# Cd38 – ADP-ribosyl cyclase/cyclic ADP-ribose hydrolase 1, Rattus norvegicus

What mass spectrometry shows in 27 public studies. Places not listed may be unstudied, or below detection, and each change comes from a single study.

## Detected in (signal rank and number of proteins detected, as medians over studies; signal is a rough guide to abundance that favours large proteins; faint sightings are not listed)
- bone marrow mesenchymal stromal cells [no. 1400 of 7300 (1 study)]
- spleen [no. 980 of 2600 (1 study)]
- trigeminal ganglion [no. 1400 of 4800 (1 study)]
- lung [no. 1400 of 5100 (3 studies, 1000 to 3200)]
- blood [no. 890 of 1400 (1 study)]
- spinal cord [no. 1900 of 5500 (4 studies, 520 to 2400)]
- skeletal muscle [no. 1600 of 3400 (1 study)]
- cerebellar white matter [no. 2100 of 4900 (1 study)]
- frontal cortex [no. 2200 of 4800 (1 study)]
- medial amygdala [no. 2300 of 4500 (1 study)]
- kidney [no. 2500 of 5100 (1 study)]
- heart [no. 2800 of 4600 (3 studies, 2600 to 3000)]
- left ventricle [no. 3000 of 5400 (1 study)]
- thymus [no. 2600 of 3800 (1 study)]
- lateral septum [no. 2600 of 3800 (1 study)]
- hippocampus [no. 3600 of 6400 (4 studies, 2000 to 5300)]
- right ventricle [no. 3500 of 5300 (1 study)]
- testis [no. 3800 of 5600 (1 study)]
- right atrium [no. 3900 of 5700 (1 study)]
- neurointermediate lobe of pituitary [no. 4700 of 7000 (1 study)]

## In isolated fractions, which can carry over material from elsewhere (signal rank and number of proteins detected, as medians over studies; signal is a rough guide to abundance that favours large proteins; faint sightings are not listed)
- cortical neurons, cell surface [no. 210 of 830 (1 study)]

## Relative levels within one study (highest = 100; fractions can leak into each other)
- lung 100, spleen 96, heart 42, brain 12, down to liver 11
- skeletal muscle 100, kidney 24, lung 16, testis 12
- microvascular fragment spheroids 100, angiotumoroids 19

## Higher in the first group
- angiotumoroid (tumor cells plus microvascular fragments) vs tumor cell spheroid — angiotumoroids of primary rat breast tumor cells co-cultured with adipose-derived microvascular fragments in low-attachment culture vs spheroids of primary rat breast tumor cells grown in low-attachment culture — quantified only in Angiotumoroid (n=4)
- NHE6 knockout vs wild type — hippocampus of young (1.5-month-old) male rats — 1.5x (n=7)
- NHE6 knockout vs wild type — hippocampus of 8.5-month-old male rats — 1.8x (n=7)

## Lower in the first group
- angiotumoroid (tumor cells plus microvascular fragments) vs microvascular fragment spheroid — angiotumoroids of primary rat breast tumor cells co-cultured with adipose-derived microvascular fragments in low-attachment culture vs spheroids of rat adipose-derived microvascular fragments grown in low-attachment culture — 5x (n=4)
- bronchopulmonary dysplasia model with vehicle vs sham — lungs of neonatal rats — quantified only in Sham (n=6)

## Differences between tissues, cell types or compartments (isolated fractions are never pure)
- kidney vs lung — Rattus norvegicus — quantified only in lung (n=8, technical repeats)
- left atrium vs left ventricle — heart tissue of rats — 1.9x lower (n=3)
- leg muscle vs kidney — Rattus norvegicus — 4.6x higher (n=4)
- testis vs kidney — Rattus norvegicus — 1.7x lower (n=4)